# Pseudomonas putida PP_2147 Peptidoglycan-binding protein CsiV [Q88KZ2]

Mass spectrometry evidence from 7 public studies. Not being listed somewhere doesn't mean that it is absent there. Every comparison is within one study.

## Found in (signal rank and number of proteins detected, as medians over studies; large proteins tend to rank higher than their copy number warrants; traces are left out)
- cultured cells [#1300 of 2300 (6 studies, 1100 to 1400)]

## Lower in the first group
- acetate vs glucose as carbon source — Pseudomonas putida KT2440 wild-type strain cultures — 2.1-fold (n=3)
- 0.5 uM PQQ vs DMSO, start-phase culture — Pseudomonas putida KT2440 cells — 1.9-fold (n=4)
- 50 uM PQQ vs DMSO, start-phase culture — Pseudomonas putida KT2440 cells — 1.9-fold (n=4)